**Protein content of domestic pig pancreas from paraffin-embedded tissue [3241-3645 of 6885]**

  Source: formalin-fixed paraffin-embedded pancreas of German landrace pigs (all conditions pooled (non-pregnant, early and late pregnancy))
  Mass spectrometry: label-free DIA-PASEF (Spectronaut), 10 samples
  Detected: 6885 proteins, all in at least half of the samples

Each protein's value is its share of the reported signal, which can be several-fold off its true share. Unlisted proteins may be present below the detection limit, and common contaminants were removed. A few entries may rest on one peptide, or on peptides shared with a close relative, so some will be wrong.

| gene | protein name | amount (ppm) |
| --- | --- | --- |
| ITCH | E3 ubiquitin-protein ligase | 18 |
| PRPF4B | Serine/threonine-protein kinase PRP4 homolog | 18 |
| PRKAG1 | 5'-AMP-activated protein kinase subunit gamma-1 | 18 |
| PTPA | Serine/threonine-protein phosphatase 2A activator | 18 |
| MOCS3 | Adenylyltransferase and sulfurtransferase MOCS3 | 18 |
| PHF2 | PHD finger protein 2 | 18 |
| WDR33 | WD repeat domain 33 | 18 |
| NOL6 | Nucleolar protein 6 | 18 |
| PPP1R11 | E3 ubiquitin-protein ligase PPP1R11 | 18 |
| PDS5A | PDS5 cohesin associated factor A | 18 |
| COMMD5 | COMM domain-containing protein 5 | 18 |
| FHIT | Fragile histidine triad diadenosine triphosphatase | 18 |
| ENOPH1 | Enolase-phosphatase 1 | 18 |
| CD34 | CD34 molecule | 18 |
| RIPK1 | Receptor interacting serine/threonine kinase 1 | 18 |
| ENAH | ENAH actin regulator | 18 |
| LIN54 | Lin-54 DREAM MuvB core complex component | 18 |
| IFRD1 | Interferon-related developmental regulator 1 | 18 |
| GNL3L | G protein nucleolar 3 like | 18 |
| ACSL3 | long-chain-fatty-acid--CoA ligase | 18 |
| IMPACT | Protein IMPACT | 18 |
| PDCD11 | Programmed cell death 11 | 18 |
| FTO | Alpha-ketoglutarate-dependent dioxygenase FTO | 18 |
| TBCK | TBC1 domain containing kinase | 18 |
| MRPL23 | Large ribosomal subunit protein uL23m | 18 |
| DCAF8 | DDB1 and CUL4 associated factor 8 | 18 |
| POMT1 | Dolichyl-phosphate-mannose--protein mannosyltransferase | 18 |
| SEPTIN6 | Septin | 18 |
| NDUFA11 | NADH dehydrogenase [ubiquinone] 1 alpha subcomplex subunit 11 | 18 |
| CYRIB | CYFIP related Rac1 interactor B | 18 |
| DAAM1 | Dishevelled associated activator of morphogenesis 1 | 18 |
| SEC22A | SEC22 homolog A, vesicle trafficking protein | 18 |
| NTAQ1 | Protein N-terminal glutamine amidohydrolase | 18 |
| SYNRG | Synergin gamma | 18 |
| WARS2 | tryptophan--tRNA ligase | 18 |
| JCAD | Junctional cadherin 5 associated | 18 |
| GLYR1 | Cytokine-like nuclear factor N-PAC | 18 |
| RETSAT | All-trans-retinol 13,14-reductase | 18 |
| ZC2HC1C | Zinc finger C2HC-type containing 1C | 18 |
| SMPD2 | sphingomyelin phosphodiesterase | 18 |
| AKAP8 | A-kinase anchoring protein 8 | 18 |
| RAD21 | Double-strand-break repair protein rad21 homolog | 18 |
| EXOSC10 | Exosome component 10 | 18 |
| RFC5 | Replication factor C subunit 5 | 18 |
| NR3C1 | Glucocorticoid receptor | 18 |
| NCBP3 | Nuclear cap-binding protein subunit 3 | 18 |
| WDR48 | WD repeat-containing protein 48 | 18 |
| MRPS34 | Mitochondrial ribosomal protein S34 | 18 |
| MRPL47 | Large ribosomal subunit protein uL29m | 18 |
| EMD | Emerin | 18 |
| CDKAL1 | tRNA-t(6)A37 methylthiotransferase | 18 |
| ACAD11 | Acyl-CoA dehydrogenase family member 11 | 18 |
| PALS2 | Protein associated with LIN7 2, MAGUK p55 family member | 18 |
| RAD9A | Cell cycle checkpoint control protein | 18 |
| CDKN2AIPNL | CDKN2A interacting protein N-terminal like | 18 |
| NMI | N-myc and STAT interactor | 18 |
| CDK5 | Cell division protein kinase 5 | 18 |
| D2HGDH | D-2-hydroxyglutarate dehydrogenase, mitochondrial | 18 |
| WDR91 | WD repeat-containing protein 91 | 18 |
| DTX3L | E3 ubiquitin-protein ligase | 18 |
| HS2ST1 | Heparan sulfate 2-O-sulfotransferase 1 | 18 |
| TRAF3 | TNF receptor-associated factor | 18 |
| EMC10 | ER membrane protein complex subunit 10 | 18 |
| PPP6R2 | Protein phosphatase 6 regulatory subunit 2 | 18 |
| NTMT1 | N-terminal Xaa-Pro-Lys N-methyltransferase 1 | 18 |
| CD5L | CD5 molecule like | 18 |
| CUTC | Copper homeostasis protein cutC homolog | 18 |
| RNF170 | E3 ubiquitin-protein ligase RNF170 | 18 |
| ARL6IP4 | ADP-ribosylation factor-like protein 6-interacting protein 4 | 18 |
| RALB | Ras-related protein Ral-B | 18 |
| CHMP4C | Charged multivesicular body protein 4C | 18 |
| SLC1A4 | Amino acid transporter | 18 |
| FNBP1L | Formin-binding protein 1-like | 18 |
| CSNK1A1 | Casein kinase I isoform alpha | 18 |
| RBM5 | RNA binding motif protein 5 | 18 |
| PTPRA | protein-tyrosine-phosphatase | 18 |
| STEAP3 | STEAP3 metalloreductase | 18 |
| COA6 | Cytochrome c oxidase assembly factor 6 | 18 |
| GIMAP4 | GTPase, IMAP family member 4 | 18 |
| DYNLT3 | Dynein light chain Tctex-type 3 | 18 |
| PTDSS2 | Phosphatidylserine synthase | 18 |
| WDR13 | WD repeat domain 13 | 18 |
| CD93 | CD93 molecule | 18 |
| PBRM1 | Polybromo 1 | 18 |
| CMPK2 | Cytidine/uridine monophosphate kinase 2 | 18 |
| RNF8 | E3 ubiquitin-protein ligase RNF8 | 18 |
| TRIP10 | Thyroid hormone receptor interactor 10 | 18 |
| TMA16 | Translation machinery-associated protein 16 | 18 |
| PDF | Peptide deformylase | 18 |
| CARMIL1 | Capping protein regulator and myosin 1 linker 1 | 18 |
| GLA | Alpha-galactosidase | 18 |
| C7 | Complement component C7 | 18 |
| TERF2 | Telomeric repeat binding factor 2 | 18 |
| MRPL1 | Large ribosomal subunit protein uL1m | 18 |
| TNFAIP3 | ubiquitinyl hydrolase 1 | 18 |
| NT5C3A | 5'-nucleotidase | 18 |
| SMARCD2 | SWI/SNF related, matrix associated, actin dependent regulator of chromatin, subfamily d, member 2 | 18 |
| PPL | Periplakin | 18 |
| PPP2R1B | Serine/threonine-protein phosphatase 2A 65 kDa regulatory subunit A beta isoform | 18 |
| CFDP1 | Craniofacial development protein 1 | 18 |
| INPPL1 | Phosphatidylinositol 3,4,5-trisphosphate 5-phosphatase 2 | 18 |
| JTB | Jumping translocation breakpoint | 18 |
| CUX1 | Homeobox protein cut-like | 18 |
| TSC22D4 | TSC22 domain family member 4 | 18 |
| CAPN2 | Calpain-2 catalytic subunit | 18 |
| YIPF6 | Protein YIPF | 18 |
| DDX18 | ATP-dependent RNA helicase | 18 |
| WDR44 | WD repeat-containing protein 44 | 18 |
| MYCT1 | MYC target 1 | 18 |
| ITPR2 | Inositol 1,4,5-trisphosphate receptor | 18 |
| GNPTG | N-acetylglucosamine-1-phosphate transferase subunit gamma | 18 |
| CTSL | Procathepsin L | 17 |
| KLHDC7A | Kelch domain containing 7A | 17 |
| YLPM1 | YLP motif containing 1 | 17 |
| ZFYVE21 | Zinc finger FYVE-type containing 21 | 17 |
| CSNK1D | Casein kinase I isoform delta | 17 |
| SYAP1 | Synapse-associated protein 1 | 17 |
| CUL4A | Cullin 4A | 17 |
| P15981 | SLA class II histocompatibility antigen, DQ haplotype D alpha chain | 17 |
| ZNF638 | Zinc finger protein 638 | 17 |
| GNAZ | G protein subunit alpha z | 17 |
| WASHC5 | WASH complex subunit 5 | 17 |
| ATP6V1B1 | Vacuolar proton pump subunit B | 17 |
| TERF1 | Telomeric repeat-binding factor | 17 |
| FLAD1 | FAD synthase | 17 |
| WASHC3 | WASH complex subunit 3 | 17 |
| MRPL27 | Mitochondrial ribosomal protein L27 | 17 |
| UBE2Z | Ubiquitin-conjugating enzyme E2 Z | 17 |
| SLC4A2 | Anion exchange protein | 17 |
| SH3BGRL2 | SH3 domain binding glutamate rich protein like 2 | 17 |
| VPS13C | Vacuolar protein sorting 13 homolog C | 17 |
| MRPS15 | Small ribosomal subunit protein uS15m | 17 |
| KLB | Klotho beta | 17 |
| PRAF2 | PRA1 family protein | 17 |
| IGHMBP2 | DNA helicase | 17 |
| LBR | Delta(14)-sterol reductase LBR | 17 |
| ANKS1A | Ankyrin repeat and SAM domain-containing protein 1A | 17 |
| RAB17 | RAB17, member RAS oncogene family | 17 |
| CBX5 | Chromobox 5 | 17 |
| LGALS3 | Galectin | 17 |
| COA7 | Cytochrome c oxidase assembly factor 7 | 17 |
| MEMO1 | Protein MEMO1 | 17 |
| NUBP1 | Cytosolic Fe-S cluster assembly factor NUBP1 | 17 |
| FUCA1 | Alpha-L-fucosidase | 17 |
| ATP9A | Phospholipid-transporting ATPase | 17 |
| SLC25A10 | Solute carrier family 25 member 10 | 17 |
| RAP1GAP2 | RAP1 GTPase activating protein 2 | 17 |
| VPS26C | VPS26 endosomal protein sorting factor C | 17 |
| POLR1D | DNA-directed RNA polymerases I and III subunit RPAC2 | 17 |
| GDE1 | Glycerophosphodiester phosphodiesterase 1 | 17 |
| ESRRB | Estrogen related receptor beta | 17 |
| SPRYD7 | SPRY domain-containing protein 7 | 17 |
| TVP23B | Golgi apparatus membrane protein TVP23 homolog | 17 |
| PALLD | Palladin isoform X4 | 17 |
| F13A1 | Coagulation factor XIII A chain | 17 |
| ACOT11 | Acyl-CoA thioesterase 11 | 17 |
| CFI | Complement factor I | 17 |
| DDR1 | Tyrosine-protein kinase receptor | 17 |
| KPNA6 | Importin subunit alpha | 17 |
| DPF2 | Double PHD fingers 2 | 17 |
| NCOR2 | Nuclear receptor corepressor 2 | 17 |
| TTC1 | Tetratricopeptide repeat domain 1 | 17 |
| SYTL2 | Synaptotagmin like 2 | 17 |
| RAP2A | Ras-related protein Rap-2a | 17 |
| TUBGCP2 | Gamma-tubulin complex component | 17 |
| SLC16A1 | Monocarboxylate transporter 1 | 17 |
| IK | IK cytokine | 17 |
| ALKBH7 | AlkB homolog 7 | 17 |
| EXD2 | Exonuclease 3'-5' domain containing 2 | 17 |
| MCF2L | MCF.2 cell line derived transforming sequence like | 17 |
| APOF | Apolipoprotein F-like | 17 |
| PLPP3 | Phospholipid phosphatase 3 | 17 |
| AKAP1 | A kinase anchor protein 1 | 17 |
| RNF39 | Ring finger protein 39 | 17 |
| RUNDC1 | RUN domain containing 1 | 17 |
| ZC3H18 | Zinc finger CCCH domain-containing protein 18 isoform X1 | 17 |
| TERF2IP | Telomeric repeat-binding factor 2-interacting protein 1 | 17 |
| MRPL40 | Large ribosomal subunit protein mL40 | 17 |
| FNTA | Protein farnesyltransferase/geranylgeranyltransferase type-1 subunit alpha | 17 |
| TMEM70 | Transmembrane protein 70 | 17 |
| MRPL17 | Large ribosomal subunit protein bL17m | 17 |
| ACSM3 | medium-chain acyl-CoA ligase | 17 |
| RRP15 | RRP15-like protein | 17 |
| RAP1GAP | RAP1 GTPase activating protein | 17 |
| AEBP1 | AE binding protein 1 | 17 |
| PAAF1 | Proteasomal ATPase associated factor 1 | 17 |
| HIKESHI | Protein Hikeshi | 17 |
| HDHD5 | Haloacid dehalogenase like hydrolase domain containing 5 | 17 |
| GLT8D1 | Glycosyltransferase 8 domain-containing protein 1 | 17 |
| PPP2CB | Serine/threonine-protein phosphatase 2A catalytic subunit beta isoform | 17 |
| MTOR | Serine/threonine-protein kinase mTOR | 17 |
| XAB2 | XPA binding protein 2 | 17 |
| HACD2 | Very-long-chain (3R)-3-hydroxyacyl-CoA dehydratase | 17 |
| GIPC1 | GIPC PDZ domain containing family member 1 | 17 |
| RFC3 | Replication factor C subunit 3 | 17 |
| RAB11FIP1 | RAB11 family interacting protein 1 | 17 |
| CROCC | Ciliary rootlet coiled-coil, rootletin | 17 |
| SAP30BP | SAP30 binding protein | 17 |
| YY1 | YY1 transcription factor | 16 |
| PYROXD2 | Pyridine nucleotide-disulfide oxidoreductase domain-containing protein 2 | 16 |
| EXOSC8 | Ribosomal RNA-processing protein 43 | 16 |
| WDR5 | WD repeat domain 5 | 16 |
| DPP7 | Dipeptidyl peptidase 7 | 16 |
| SYNPO | Synaptopodin | 16 |
| NOB1 | RNA-binding protein NOB1 | 16 |
| NUP43 | Nucleoporin 43 | 16 |
| FAIM | Fas apoptotic inhibitory molecule | 16 |
| APOA4 | Apolipoprotein A-IV | 16 |
| SPART | Spartin | 16 |
| RRP12 | RRP12-like protein | 16 |
| LYRM4 | LYR motif containing 4 | 16 |
| FAM151B | Family with sequence similarity 151 member B | 16 |
| ARHGAP17 | Rho GTPase activating protein 17 | 16 |
| MRPS23 | Mitochondrial ribosomal protein S23 | 16 |
| TBC1D5 | TBC1 domain family member 5 | 16 |
| DNM3 | dynamin GTPase | 16 |
| ITGAV | Integrin subunit alpha V | 16 |
| PI4K2A | Phosphatidylinositol 4-kinase type 2 | 16 |
| RMDN3 | Regulator of microtubule dynamics protein 3 | 16 |
| ARHGAP18 | Rho GTPase activating protein 18 | 16 |
| DEGS1 | Sphingolipid delta(4)-desaturase DES1 | 16 |
| TWF2 | Twinfilin actin binding protein 2 | 16 |
| BUD31 | Protein BUD31 homolog | 16 |
| GHITM | Growth hormone-inducible transmembrane protein | 16 |
| NLE1 | Notchless protein homolog 1 | 16 |
| TSPAN13 | Tetraspanin 13 | 16 |
| TPM2 | Tropomyosin beta chain | 16 |
| PRKCA | Protein kinase C | 16 |
| VPS35L | VPS35 endosomal protein-sorting factor-like | 16 |
| UBLCP1 | Ubiquitin-like domain-containing CTD phosphatase 1 | 16 |
| ABCC1 | Multidrug resistance-associated protein 1 | 16 |
| LCLAT1 | Lysocardiolipin acyltransferase 1 | 16 |
| PPIL4 | Peptidyl-prolyl cis-trans isomerase | 16 |
| MISP3 | A-kinase anchor protein 2 C-terminal domain-containing protein | 16 |
| GUF1 | GTP binding elongation factor GUF1 | 16 |
| C2CD5 | C2 calcium dependent domain containing 5 | 16 |
| PPP1R2 | Protein phosphatase inhibitor 2 | 16 |
| PQBP1 | Polyglutamine-binding protein 1 | 16 |
| B4GAT1 | Beta-1,4-glucuronyltransferase 1 | 16 |
| DST | Dystonin | 16 |
| PRKRA | Protein activator of interferon induced protein kinase EIF2AK2 | 16 |
| HECTD4 | HECT domain E3 ubiquitin protein ligase 4 | 16 |
| WASHC4 | WASH complex subunit 4 | 16 |
| NEK3 | NIMA related kinase 3 | 16 |
| TRAF2 | TNF receptor-associated factor | 16 |
| PROS1 | Vitamin K-dependent protein S | 16 |
| SERHL2 | Serine hydrolase like 2 | 16 |
| PFDN4 | Prefoldin subunit 4 | 16 |
| ANKRD28 | Ankyrin repeat domain 28 | 16 |
| ABT1 | Activator of basal transcription 1 | 16 |
| COTL1 | Coactosin like F-actin binding protein 1 | 16 |
| CLPB | Caseinolytic mitochondrial matrix peptidase chaperone subunit B | 16 |
| MTA1 | Metastasis associated 1 | 16 |
| MAN2A1 | Alpha-mannosidase | 16 |
| ERLIN1 | Erlin | 16 |
| UPF2 | UPF2 regulator of nonsense mediated mRNA decay | 16 |
| WDR36 | WD repeat domain 36 | 16 |
| GOLGA1 | Golgin A1 | 16 |
| TRAPPC12 | Trafficking protein particle complex subunit 12 | 16 |
| DALRD3 | DALR anticodon binding domain containing 3 | 16 |
| SMNDC1 | Survival of motor neuron-related-splicing factor 30 | 16 |
| TXLNG | Gamma-taxilin isoform 1 | 16 |
| MTHFSD | Methenyltetrahydrofolate synthase domain-containing protein | 16 |
| ATP6V0A2 | V-type proton ATPase subunit a | 16 |
| DBR1 | Debranching RNA lariats 1 | 16 |
| PSPH | Phosphoserine phosphatase | 16 |
| SDHAF4 | Succinate dehydrogenase assembly factor 4, mitochondrial | 16 |
| TRADD | Tumor necrosis factor receptor type 1-associated DEATH domain protein | 16 |
| SELENOO | Selenoprotein O | 16 |
| CHMP2B | Charged multivesicular body protein 2B | 16 |
| PRADC1 | Protease associated domain containing 1 | 16 |
| ATP6V0D2 | V-type proton ATPase subunit | 16 |
| SLC38A10 | Solute carrier family 38 member 10 | 16 |
| BSDC1 | BSD domain containing 1 | 16 |
| IFI35 | Interferon induced protein 35 | 16 |
| KANK2 | KN motif and ankyrin repeat domain-containing protein 2 | 16 |
| CASTOR1 | Cytosolic arginine sensor for mTORC1 subunit 1 | 16 |
| HPCA | Neuron-specific calcium-binding protein hippocalcin | 16 |
| PPP4R3A | SMEK homolog 1 | 16 |
| COMMD3 | COMM domain-containing protein 3 | 16 |
| LLPH | Protein LLP homolog | 16 |
| SLC39A11 | Zinc transporter ZIP11 | 16 |
| NPC1 | NPC intracellular cholesterol transporter 1 | 16 |
| THOC2 | THO complex subunit 2 | 16 |
| SMAP2 | Arf-GAP domain-containing protein | 16 |
| ALG10 | Dol-P-Glc:Glc(2)Man(9)GlcNAc(2)-PP-Dol alpha-1,2-glucosyltransferase | 16 |
| CPQ | Carboxypeptidase Q | 16 |
| COX17 | Cytochrome c oxidase copper chaperone | 16 |
| PPP1R14B | Protein phosphatase 1 regulatory subunit 14B | 16 |
| VCPIP1 | ubiquitinyl hydrolase 1 | 16 |
| GATA4 | Transcription factor GATA-4 | 16 |
| PARP16 | Poly [ADP-ribose] polymerase | 16 |
| ARHGEF7 | Rho guanine nucleotide exchange factor 7 | 16 |
| TJP3 | Tight junction protein 3 | 16 |
| QRICH1 | Glutamine rich 1 | 16 |
| MRPL18 | Mitochondrial ribosomal protein L18 | 16 |
| CHCHD7 | Coiled-coil-helix-coiled-coil-helix domain-containing protein 7 | 16 |
| PAK4 | non-specific serine/threonine protein kinase | 16 |
| NRF1 | Nuclear respiratory factor 1 | 16 |
| AFMID | Kynurenine formamidase | 16 |
| TBC1D10B | Rab-GAP TBC domain-containing protein | 16 |
| LNPEP | Leucyl and cystinyl aminopeptidase | 15 |
| PPP1CC | Serine/threonine-protein phosphatase | 15 |
| YARS2 | Tyrosine--tRNA ligase | 15 |
| ICAM1 | Intercellular adhesion molecule 1 | 15 |
| ABCG2 | Broad substrate specificity ATP-binding cassette transporter ABCG2 | 15 |
| ZFR | Zinc finger RNA-binding protein | 15 |
| TRABD | TraB domain containing | 15 |
| YIPF2 | Protein YIPF | 15 |
| FDX2 | Ferredoxin-2, mitochondrial | 15 |
| SUPT6H | Transcription elongation factor spt6 | 15 |
| TMEM199 | Transmembrane protein 199 | 15 |
| WDR12 | Ribosome biogenesis protein WDR12 | 15 |
| PAPLN | Papilin, proteoglycan like sulfated glycoprotein | 15 |
| LRRC1 | Leucine rich repeat containing 1 | 15 |
| ARMC8 | Armadillo repeat-containing protein 8 | 15 |
| CCDC137 | Coiled-coil domain containing 137 | 15 |
| WASHC1 | WASH complex subunit 1 | 15 |
| SIPA1L1 | Signal induced proliferation associated 1 like 1 | 15 |
| MRPL50 | Large ribosomal subunit protein mL50 | 15 |
| INPP5B | phosphoinositide 5-phosphatase | 15 |
| MRPS6 | Small ribosomal subunit protein bS6m | 15 |
| CD164 | CD164 molecule | 15 |
| POLR2D | RNA polymerase II subunit D | 15 |
| SH2B1 | SH2B adaptor protein 1 | 15 |
| IREB2 | Iron-responsive element-binding protein 2 | 15 |
| RAB32 | Ras-related protein Rab-32 | 15 |
| STK4 | Serine/threonine-protein kinase 4 | 15 |
| IDS | Iduronate 2-sulfatase | 15 |
| LGALS8 | Galectin | 15 |
| MYCBP2 | RCR-type E3 ubiquitin transferase | 15 |
| POLR2L | DNA-directed RNA polymerases I, II, and III subunit RPABC5 | 15 |
| PPP4R4 | Protein phosphatase 4 regulatory subunit 4 | 15 |
| ZC3H7A | Zinc finger CCCH domain-containing protein 7A | 15 |
| SAMHD1 | Deoxynucleoside triphosphate triphosphohydrolase SAMHD1 | 15 |
| VAV3 | Vav guanine nucleotide exchange factor 3 | 15 |
| RAB3A | Ras-related protein Rab-3A | 15 |
| TESC | Calcineurin B homologous protein 3 | 15 |
| MAPK14 | Mitogen-activated protein kinase 14 | 15 |
| APTX | Aprataxin | 15 |
| PLXNA2 | Plexin A2 | 15 |
| RANGRF | RAN guanine nucleotide release factor | 15 |
| EXOSC5 | Exosome component 5 | 15 |
| CIAO1 | Probable cytosolic iron-sulfur protein assembly protein CIAO1 | 15 |
| STIM2 | Stromal interaction molecule 2 | 15 |
| HPF1 | Histone PARylation factor 1 | 15 |
| ABCA2 | ATP binding cassette subfamily A member 2 | 15 |
| TP53BP2 | Tumor protein p53 binding protein 2 | 15 |
| MAST3 | non-specific serine/threonine protein kinase | 15 |
| PACS2 | Phosphofurin acidic cluster sorting protein 2 | 15 |
| USP24 | Ubiquitin specific peptidase 24 | 15 |
| PUM3 | Pumilio RNA binding family member 3 | 15 |
| FRMD8 | FERM domain-containing protein 8 | 15 |
| ARFGEF1 | ADP ribosylation factor guanine nucleotide exchange factor 1 | 15 |
| NENF | Neudesin neurotrophic factor | 15 |
| TRA2A | Transformer 2 alpha homolog | 15 |
| MRPL14 | Large ribosomal subunit protein uL14m | 15 |
| NDUFA3 | NADH dehydrogenase [ubiquinone] 1 alpha subcomplex subunit 3 | 15 |
| SPG7 | SPG7 matrix AAA peptidase subunit, paraplegin | 15 |
| TAF9 | TATA-box binding protein associated factor 9 | 15 |
| TMTC3 | dolichyl-phosphate-mannose--protein mannosyltransferase | 15 |
| SMAD4 | Mothers against decapentaplegic homolog 4 | 15 |
| LAMTOR3 | Ragulator complex protein LAMTOR3 | 15 |
| FAM162A | Protein FAM162A | 15 |
| HSD17B8 | (3R)-3-hydroxyacyl-CoA dehydrogenase | 15 |
| GOLGA7 | Golgin subfamily A member 7 | 15 |
| P15980 | SLA class II histocompatibility antigen, DQ haplotype C alpha chain | 15 |
| STXBP2 | Syntaxin-binding protein 2 | 15 |
| CDS2 | Phosphatidate cytidylyltransferase | 15 |
| HAPLN3 | Hyaluronan and proteoglycan link protein 3 | 15 |
| ATG5 | Autophagy protein 5 | 15 |
| TNFAIP8 | Tumor necrosis factor alpha-induced protein 8 | 15 |
| CRYBG1 | Beta/gamma crystallin domain-containing protein 1 isoform X1 | 15 |
| AGFG1 | Arf-GAP domain and FG repeat-containing protein 1 isoform X1 | 15 |
| GOLM1 | Golgi membrane protein 1 | 15 |
| CPSF2 | Cleavage and polyadenylation specificity factor subunit 2 | 15 |
| IFRD2 | Interferon-related developmental regulator 2 | 15 |
| ARHGEF10L | Rho guanine nucleotide exchange factor 10 like | 15 |
| RRP1 | Ribosomal RNA processing 1 | 15 |
| GPN2 | GPN-loop GTPase 2 | 15 |
| ZFAND1 | AN1-type zinc finger protein 1 | 15 |
| H2BC11 | Histone H2B | 15 |
| TRAPPC4 | Trafficking protein particle complex subunit 4 | 15 |
| GGPS1 | Geranylgeranyl diphosphate synthase 1 | 15 |
| CRPPA | D-ribitol-5-phosphate cytidylyltransferase | 15 |
| EDEM3 | alpha-1,2-Mannosidase | 15 |
| PPP6C | Serine/threonine-protein phosphatase | 15 |
| SLC50A1 | Sugar transporter SWEET | 15 |
| MLYCD | Malonyl-CoA decarboxylase | 15 |
| XIAP | RING-type E3 ubiquitin transferase | 15 |
| POGLUT1 | Protein O-glucosyltransferase 1 | 15 |
| DHTKD1 | 2-oxoadipate dehydrogenase complex component E1 | 15 |
| PEX14 | Peroxisomal membrane protein PEX14 | 15 |
| NUDCD3 | NudC domain containing 3 | 15 |
| UGT1A6 | glucuronosyltransferase | 15 |
| RBP4 | Retinol-binding protein 4 | 15 |
| ORMDL3 | ORM1-like protein | 15 |
| MT-ND4 | NADH-ubiquinone oxidoreductase chain 4 | 15 |
| FGF2 | Fibroblast growth factor | 15 |
| VPS16 | Vacuolar protein sorting-associated protein 16 homolog | 15 |
| CLDN10 | Claudin | 15 |
| IRF9 | Interferon regulatory factor 9 | 15 |
| GSPT2 | G1 to S phase transition 2 | 15 |
| MRPS7 | Small ribosomal subunit protein uS7m | 15 |
| TMEM181 | Transmembrane protein 181 | 15 |